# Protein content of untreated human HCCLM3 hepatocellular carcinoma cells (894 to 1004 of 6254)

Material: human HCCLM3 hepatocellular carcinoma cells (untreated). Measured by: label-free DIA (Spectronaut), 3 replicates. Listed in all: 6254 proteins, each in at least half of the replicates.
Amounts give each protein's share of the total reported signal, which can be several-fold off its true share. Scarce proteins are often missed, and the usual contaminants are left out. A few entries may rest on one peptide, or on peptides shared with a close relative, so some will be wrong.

{"Rank": 894, "Gene": "ANXA7", "Protein id": "P20073", "Protein": "Annexin A7", "Amount (ppm)": 160}
{"Rank": 895, "Gene": "HUWE1", "Protein id": "Q7Z6Z7", "Protein": "E3 ubiquitin-protein ligase HUWE1", "Amount (ppm)": 160}
{"Rank": 896, "Gene": "NUP160", "Protein id": "Q12769", "Protein": "Nuclear pore complex protein Nup160", "Amount (ppm)": 160}
{"Rank": 897, "Gene": "NAA15", "Protein id": "Q9BXJ9", "Protein": "N-alpha-acetyltransferase 15, NatA auxiliary subunit", "Amount (ppm)": 160}
{"Rank": 898, "Gene": "CTPS1", "Protein id": "P17812", "Protein": "CTP synthase 1", "Amount (ppm)": 160}
{"Rank": 899, "Gene": "NUDT5", "Protein id": "Q9UKK9", "Protein": "ADP-sugar pyrophosphatase", "Amount (ppm)": 160}
{"Rank": 900, "Gene": "RTCB", "Protein id": "Q9Y3I0", "Protein": "RNA-splicing ligase RtcB homolog", "Amount (ppm)": 160}
{"Rank": 901, "Gene": "TMED5", "Protein id": "Q9Y3A6", "Protein": "Transmembrane emp24 domain-containing protein 5", "Amount (ppm)": 160}
{"Rank": 902, "Gene": "TK1", "Protein id": "P04183", "Protein": "Thymidine kinase, cytosolic", "Amount (ppm)": 160}
{"Rank": 903, "Gene": "FSCN1", "Protein id": "Q16658", "Protein": "Fascin", "Amount (ppm)": 160}
{"Rank": 904, "Gene": "COPS3", "Protein id": "Q9UNS2", "Protein": "COP9 signalosome complex subunit 3", "Amount (ppm)": 160}
{"Rank": 905, "Gene": "CBFB", "Protein id": "Q13951", "Protein": "Core-binding factor subunit beta", "Amount (ppm)": 160}
{"Rank": 906, "Gene": "DHX15", "Protein id": "O43143", "Protein": "ATP-dependent RNA helicase DHX15", "Amount (ppm)": 160}
{"Rank": 907, "Gene": "HSD17B12", "Protein id": "Q53GQ0", "Protein": "Very-long-chain 3-oxoacyl-CoA reductase", "Amount (ppm)": 160}
{"Rank": 908, "Gene": "DIABLO", "Protein id": "Q9NR28", "Protein": "Diablo IAP-binding mitochondrial protein", "Amount (ppm)": 160}
{"Rank": 909, "Gene": "GALK1", "Protein id": "P51570", "Protein": "Galactokinase", "Amount (ppm)": 160}
{"Rank": 910, "Gene": "AP2S1", "Protein id": "P53680", "Protein": "AP-2 complex subunit sigma", "Amount (ppm)": 160}
{"Rank": 911, "Gene": "NOP58", "Protein id": "Q9Y2X3", "Protein": "Nucleolar protein 58", "Amount (ppm)": 160}
{"Rank": 912, "Gene": "HCFC1", "Protein id": "P51610", "Protein": "Host cell factor 1", "Amount (ppm)": 160}
{"Rank": 913, "Gene": "PPP5C", "Protein id": "P53041", "Protein": "Serine/threonine-protein phosphatase 5", "Amount (ppm)": 160}
{"Rank": 914, "Gene": "GNAS", "Protein id": "P63092", "Protein": "Guanine nucleotide-binding protein G(s) subunit alpha isoforms short", "Amount (ppm)": 160}
{"Rank": 915, "Gene": "TPBG", "Protein id": "Q13641", "Protein": "Trophoblast glycoprotein", "Amount (ppm)": 160}
{"Rank": 916, "Gene": "HNRNPH3", "Protein id": "P31942", "Protein": "Heterogeneous nuclear ribonucleoprotein H3", "Amount (ppm)": 160}
{"Rank": 917, "Gene": "TMED9", "Protein id": "Q9BVK6", "Protein": "Transmembrane emp24 domain-containing protein 9", "Amount (ppm)": 160}
{"Rank": 918, "Gene": "ZNF207", "Protein id": "O43670", "Protein": "BUB3-interacting and GLEBS motif-containing protein ZNF207", "Amount (ppm)": 160}
{"Rank": 919, "Gene": "HLA-A", "Protein id": "P04439", "Protein": "HLA class I histocompatibility antigen, A alpha chain", "Amount (ppm)": 160}
{"Rank": 920, "Gene": "SPTBN4", "Protein id": "Q9H254", "Protein": "Spectrin beta chain, non-erythrocytic 4", "Amount (ppm)": 160}
{"Rank": 921, "Gene": "CYB5R3", "Protein id": "P00387", "Protein": "NADH-cytochrome b5 reductase 3", "Amount (ppm)": 160}
{"Rank": 922, "Gene": "RPL3", "Protein id": "P39023", "Protein": "Large ribosomal subunit protein uL3", "Amount (ppm)": 160}
{"Rank": 923, "Gene": "SPCS2", "Protein id": "Q15005", "Protein": "Signal peptidase complex subunit 2", "Amount (ppm)": 160}
{"Rank": 924, "Gene": "CPSF7", "Protein id": "Q8N684", "Protein": "Cleavage and polyadenylation specificity factor subunit 7", "Amount (ppm)": 160}
{"Rank": 925, "Gene": "RRBP1", "Protein id": "Q9P2E9", "Protein": "Ribosome-binding protein 1", "Amount (ppm)": 160}
{"Rank": 926, "Gene": "NDUFB11", "Protein id": "Q9NX14", "Protein": "NADH dehydrogenase [ubiquinone] 1 beta subcomplex subunit 11, mitochondrial", "Amount (ppm)": 160}
{"Rank": 927, "Gene": "GRHPR", "Protein id": "Q9UBQ7", "Protein": "Glyoxylate reductase/hydroxypyruvate reductase", "Amount (ppm)": 160}
{"Rank": 928, "Gene": "NRAS", "Protein id": "P01111", "Protein": "GTPase NRas", "Amount (ppm)": 160}
{"Rank": 929, "Gene": "CMAS", "Protein id": "Q8NFW8", "Protein": "N-acylneuraminate cytidylyltransferase", "Amount (ppm)": 160}
{"Rank": 930, "Gene": "KYNU", "Protein id": "Q16719", "Protein": "Kynureninase", "Amount (ppm)": 160}
{"Rank": 931, "Gene": "PFN2", "Protein id": "P35080", "Protein": "Profilin-2", "Amount (ppm)": 160}
{"Rank": 932, "Gene": "TARS1", "Protein id": "P26639", "Protein": "Threonine--tRNA ligase 1, cytoplasmic", "Amount (ppm)": 160}
{"Rank": 933, "Gene": "CYP2S1", "Protein id": "Q96SQ9", "Protein": "Cytochrome P450 2S1", "Amount (ppm)": 160}
{"Rank": 934, "Gene": "PSMB5", "Protein id": "P28074", "Protein": "Proteasome subunit beta type-5", "Amount (ppm)": 160}
{"Rank": 935, "Gene": "CDK2", "Protein id": "P24941", "Protein": "Cyclin-dependent kinase 2", "Amount (ppm)": 160}
{"Rank": 936, "Gene": "MTDH", "Protein id": "Q86UE4", "Protein": "Protein LYRIC", "Amount (ppm)": 160}
{"Rank": 937, "Gene": "PROCR", "Protein id": "Q9UNN8", "Protein": "Endothelial protein C receptor", "Amount (ppm)": 160}
{"Rank": 938, "Gene": "ESYT2", "Protein id": "A0FGR8", "Protein": "Extended synaptotagmin-2", "Amount (ppm)": 160}
{"Rank": 939, "Gene": "UBE2M", "Protein id": "P61081", "Protein": "NEDD8-conjugating enzyme Ubc12", "Amount (ppm)": 160}
{"Rank": 940, "Gene": "SLC25A10", "Protein id": "Q9UBX3", "Protein": "Mitochondrial dicarboxylate carrier", "Amount (ppm)": 160}
{"Rank": 941, "Gene": "STOML2", "Protein id": "Q9UJZ1", "Protein": "Stomatin-like protein 2, mitochondrial", "Amount (ppm)": 150}
{"Rank": 942, "Gene": "GNA11", "Protein id": "P29992", "Protein": "Guanine nucleotide-binding protein subunit alpha-11", "Amount (ppm)": 150}
{"Rank": 943, "Gene": "DNAJB1", "Protein id": "P25685", "Protein": "DnaJ homolog subfamily B member 1", "Amount (ppm)": 150}
{"Rank": 944, "Gene": "HSD17B4", "Protein id": "P51659", "Protein": "Peroxisomal multifunctional enzyme type 2", "Amount (ppm)": 150}
{"Rank": 945, "Gene": "LACTB2", "Protein id": "Q53H82", "Protein": "Endoribonuclease LACTB2", "Amount (ppm)": 150}
{"Rank": 946, "Gene": "OSBP", "Protein id": "P22059", "Protein": "Oxysterol-binding protein 1", "Amount (ppm)": 150}
{"Rank": 947, "Gene": "OCIAD2", "Protein id": "Q56VL3", "Protein": "OCIA domain-containing protein 2", "Amount (ppm)": 150}
{"Rank": 948, "Gene": "PUS7", "Protein id": "Q96PZ0", "Protein": "Pseudouridylate synthase 7 homolog", "Amount (ppm)": 150}
{"Rank": 949, "Gene": "DAP3", "Protein id": "P51398", "Protein": "Small ribosomal subunit protein mS29", "Amount (ppm)": 150}
{"Rank": 950, "Gene": "NPTN", "Protein id": "Q9Y639", "Protein": "Neuroplastin", "Amount (ppm)": 150}
{"Rank": 951, "Gene": "CORO1B", "Protein id": "Q9BR76", "Protein": "Coronin-1B", "Amount (ppm)": 150}
{"Rank": 952, "Gene": "THEM6", "Protein id": "Q8WUY1", "Protein": "Protein THEM6", "Amount (ppm)": 150}
{"Rank": 953, "Gene": "ALDH18A1", "Protein id": "P54886", "Protein": "Delta-1-pyrroline-5-carboxylate synthase", "Amount (ppm)": 150}
{"Rank": 954, "Gene": "YIPF6", "Protein id": "Q96EC8", "Protein": "Protein YIPF6", "Amount (ppm)": 150}
{"Rank": 955, "Gene": "PSMD4", "Protein id": "P55036", "Protein": "26S proteasome non-ATPase regulatory subunit 4", "Amount (ppm)": 150}
{"Rank": 956, "Gene": "UBE2K", "Protein id": "P61086", "Protein": "Ubiquitin-conjugating enzyme E2 K", "Amount (ppm)": 150}
{"Rank": 957, "Gene": "COL5A2", "Protein id": "P05997", "Protein": "Collagen alpha-2(V) chain", "Amount (ppm)": 150}
{"Rank": 958, "Gene": "GCN1", "Protein id": "Q92616", "Protein": "Stalled ribosome sensor GCN1", "Amount (ppm)": 150}
{"Rank": 959, "Gene": "SAR1B", "Protein id": "Q9Y6B6", "Protein": "Small COPII coat GTPase SAR1B", "Amount (ppm)": 150}
{"Rank": 960, "Gene": "PSME3", "Protein id": "P61289", "Protein": "Proteasome activator complex subunit 3", "Amount (ppm)": 150}
{"Rank": 961, "Gene": "PLS1", "Protein id": "Q14651", "Protein": "Plastin-1", "Amount (ppm)": 150}
{"Rank": 962, "Gene": "DNM1L", "Protein id": "O00429", "Protein": "Dynamin-1-like protein", "Amount (ppm)": 150}
{"Rank": 963, "Gene": "SOD1", "Protein id": "P00441", "Protein": "Superoxide dismutase [Cu-Zn]", "Amount (ppm)": 150}
{"Rank": 964, "Gene": "GNG5", "Protein id": "P63218", "Protein": "Guanine nucleotide-binding protein G(I)/G(S)/G(O) subunit gamma-5", "Amount (ppm)": 150}
{"Rank": 965, "Gene": "GSS", "Protein id": "P48637", "Protein": "Glutathione synthetase", "Amount (ppm)": 150}
{"Rank": 966, "Gene": "TMEM167A", "Protein id": "Q8TBQ9", "Protein": "Protein kish-A", "Amount (ppm)": 150}
{"Rank": 967, "Gene": "NDUFS3", "Protein id": "O75489", "Protein": "NADH dehydrogenase [ubiquinone] iron-sulfur protein 3, mitochondrial", "Amount (ppm)": 150}
{"Rank": 968, "Gene": "NSUN2", "Protein id": "Q08J23", "Protein": "RNA cytosine C(5)-methyltransferase NSUN2", "Amount (ppm)": 150}
{"Rank": 969, "Gene": "DHCR24", "Protein id": "Q15392", "Protein": "Delta(24)-sterol reductase", "Amount (ppm)": 150}
{"Rank": 970, "Gene": "EEF1E1", "Protein id": "O43324", "Protein": "Eukaryotic translation elongation factor 1 epsilon-1", "Amount (ppm)": 150}
{"Rank": 971, "Gene": "RAB5C", "Protein id": "P51148", "Protein": "Ras-related protein Rab-5C", "Amount (ppm)": 150}
{"Rank": 972, "Gene": "JAGN1", "Protein id": "Q8N5M9", "Protein": "Protein jagunal homolog 1", "Amount (ppm)": 150}
{"Rank": 973, "Gene": "GPC1", "Protein id": "P35052", "Protein": "Glypican-1", "Amount (ppm)": 150}
{"Rank": 974, "Gene": "NDUFS2", "Protein id": "O75306", "Protein": "NADH dehydrogenase [ubiquinone] iron-sulfur protein 2, mitochondrial", "Amount (ppm)": 150}
{"Rank": 975, "Gene": "H1-10", "Protein id": "Q92522", "Protein": "Histone H1.10", "Amount (ppm)": 150}
{"Rank": 976, "Gene": "PYCR3", "Protein id": "Q53H96", "Protein": "Pyrroline-5-carboxylate reductase 3", "Amount (ppm)": 150}
{"Rank": 977, "Gene": "ACTR1A", "Protein id": "P61163", "Protein": "Alpha-centractin", "Amount (ppm)": 150}
{"Rank": 978, "Gene": "GET3", "Protein id": "O43681", "Protein": "ATPase GET3", "Amount (ppm)": 150}
{"Rank": 979, "Gene": "CARS1", "Protein id": "P49589", "Protein": "Cysteine--tRNA ligase, cytoplasmic", "Amount (ppm)": 150}
{"Rank": 980, "Gene": "PDIA6", "Protein id": "Q15084", "Protein": "Protein disulfide-isomerase A6", "Amount (ppm)": 150}
{"Rank": 981, "Gene": "GBE1", "Protein id": "Q04446", "Protein": "1,4-alpha-glucan-branching enzyme", "Amount (ppm)": 150}
{"Rank": 982, "Gene": "GALNT7", "Protein id": "Q86SF2", "Protein": "N-acetylgalactosaminyltransferase 7", "Amount (ppm)": 150}
{"Rank": 983, "Gene": "PHLDB3", "Protein id": "Q6NSJ2", "Protein": "Pleckstrin homology-like domain family B member 3", "Amount (ppm)": 150}
{"Rank": 984, "Gene": "SDHB", "Protein id": "P21912", "Protein": "Succinate dehydrogenase [ubiquinone] iron-sulfur subunit, mitochondrial", "Amount (ppm)": 150}
{"Rank": 985, "Gene": "PNP", "Protein id": "P00491", "Protein": "Purine nucleoside phosphorylase", "Amount (ppm)": 150}
{"Rank": 986, "Gene": "SLIRP", "Protein id": "Q9GZT3", "Protein": "SRA stem-loop-interacting RNA-binding protein, mitochondrial", "Amount (ppm)": 150}
{"Rank": 987, "Gene": "GRWD1", "Protein id": "Q9BQ67", "Protein": "Glutamate-rich WD repeat-containing protein 1", "Amount (ppm)": 150}
{"Rank": 988, "Gene": "FSTL1", "Protein id": "Q12841", "Protein": "Follistatin-related protein 1", "Amount (ppm)": 150}
{"Rank": 989, "Gene": "RAB21", "Protein id": "Q9UL25", "Protein": "Ras-related protein Rab-21", "Amount (ppm)": 150}
{"Rank": 990, "Gene": "NASP", "Protein id": "P49321", "Protein": "Nuclear autoantigenic sperm protein", "Amount (ppm)": 150}
{"Rank": 991, "Gene": "FUBP1", "Protein id": "Q96AE4", "Protein": "Far upstream element-binding protein 1", "Amount (ppm)": 140}
{"Rank": 992, "Gene": "CPT1A", "Protein id": "P50416", "Protein": "Carnitine O-palmitoyltransferase 1, liver isoform", "Amount (ppm)": 140}
{"Rank": 993, "Gene": "NUP205", "Protein id": "Q92621", "Protein": "Nuclear pore complex protein Nup205", "Amount (ppm)": 140}
{"Rank": 994, "Gene": "MOGS", "Protein id": "Q13724", "Protein": "Mannosyl-oligosaccharide glucosidase", "Amount (ppm)": 140}
{"Rank": 995, "Gene": "MYH11", "Protein id": "P35749", "Protein": "Myosin-11", "Amount (ppm)": 140}
{"Rank": 996, "Gene": "MRPS7", "Protein id": "Q9Y2R9", "Protein": "Small ribosomal subunit protein uS7m", "Amount (ppm)": 140}
{"Rank": 997, "Gene": "DHRS9", "Protein id": "Q9BPW9", "Protein": "Dehydrogenase/reductase SDR family member 9", "Amount (ppm)": 140}
{"Rank": 998, "Gene": "TSFM", "Protein id": "P43897", "Protein": "Elongation factor Ts, mitochondrial", "Amount (ppm)": 140}
{"Rank": 999, "Gene": "PITRM1", "Protein id": "Q5JRX3", "Protein": "Presequence protease, mitochondrial", "Amount (ppm)": 140}
{"Rank": 1000, "Gene": "CAST", "Protein id": "P20810", "Protein": "Calpastatin", "Amount (ppm)": 140}
{"Rank": 1001, "Gene": "CYCS", "Protein id": "P99999", "Protein": "Cytochrome c", "Amount (ppm)": 140}
{"Rank": 1002, "Gene": "ALMS1", "Protein id": "Q8TCU4", "Protein": "Centrosome-associated protein ALMS1", "Amount (ppm)": 140}
{"Rank": 1003, "Gene": "PTPA", "Protein id": "Q15257", "Protein": "Serine/threonine-protein phosphatase 2A activator", "Amount (ppm)": 140}
{"Rank": 1004, "Gene": "FDFT1", "Protein id": "P37268", "Protein": "Squalene synthase", "Amount (ppm)": 140}